# Rattus norvegicus Atcay, Caytaxin

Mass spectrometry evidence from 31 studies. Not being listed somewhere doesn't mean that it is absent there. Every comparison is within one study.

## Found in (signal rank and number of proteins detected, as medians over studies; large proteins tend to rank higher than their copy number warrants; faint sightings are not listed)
neocortex [#1400 of 3300 (1 study)]
hippocampus [#1700 of 4800 (7 studies, 950 to 2400)]
visual cortex [#1200 of 1900 (1 study)]
brain [#1700 of 3300 (8 studies, middle half 1300 to 1900)]
frontal cortex [#2300 of 5800 (2 studies, 1400 to 3200)]
cortical neurons [#1900 of 3300 (2 studies, 1100 to 2700)]
cerebral cortex [#2100 of 3900 (1 study)]
medial amygdala [#2400 of 4500 (1 study)]
spinal cord [#2800 of 5500 (4 studies, 1800 to 4700)]
nucleus accumbens [#3000 of 5900 (2 studies, 2700 to 3400)]
cerebellum molecular layer [#3000 of 5100 (1 study)]
neurointermediate lobe of pituitary [#4200 of 7400 (2 studies, 3300 to 5200)]

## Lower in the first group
right cerebral cortex of adult rats | MCAO with 14 days reperfusion vs sham | 1.5x (n=4)
hearts of young Sprague-Dawley rats, males and females pooled | doxorubicin vs saline | 1.5x (n=6)